Title: Danio rerio pbld2 (Phenazine biosynthesis-like protein domain-containing 2)

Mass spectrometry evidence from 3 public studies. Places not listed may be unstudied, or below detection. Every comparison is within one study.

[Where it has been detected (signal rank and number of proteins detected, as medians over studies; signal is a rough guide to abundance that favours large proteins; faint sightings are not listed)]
- larval trunk  rank 2200 of 5700 (1 study)
- larva  rank 4000 of 6000 (1 study)
- embryo  rank 4700 of 7700 (1 study)